== Chchd2l protein (chchd2), Danio rerio ==

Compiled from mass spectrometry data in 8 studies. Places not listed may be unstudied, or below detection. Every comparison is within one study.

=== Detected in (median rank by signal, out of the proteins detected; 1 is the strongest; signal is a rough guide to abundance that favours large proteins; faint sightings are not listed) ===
ventricle	#960 of 5000 (1 study)
heart	#510 of 1200 (1 study)
atrium	#1400 of 5300 (1 study)
PAC2 cells	#2500 of 6400 (1 study)
liver	#2400 of 5200 (1 study)
embryo	#3200 of 5700 (2 studies, 1700 to 4700)
larval trunk	#3700 of 5700 (1 study)

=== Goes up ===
eif2b3 knockout vs wild type — deyolked whole zebrafish larvae — 1.4× (n=3)